# SCEL Sciellin in Macaca mulatta [A0A1D5R8I2]

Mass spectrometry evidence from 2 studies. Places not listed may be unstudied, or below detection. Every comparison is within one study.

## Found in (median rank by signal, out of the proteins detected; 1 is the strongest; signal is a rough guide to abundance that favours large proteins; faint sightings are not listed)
lung — no. 860 of 6200 (1 study)
skin of back — no. 1400 of 5300 (1 study)
hippocampus — no. 1400 of 5800 (1 study)
facial skin — no. 1900 of 3400 (1 study)

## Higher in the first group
gestation day 110 vs day 85 — albumin-depleted amniotic fluid from pregnant rhesus macaques — 2.6-fold (n=7)
gestation day 135 vs day 85 — albumin-depleted amniotic fluid from pregnant rhesus macaques — 1.8-fold (n=7)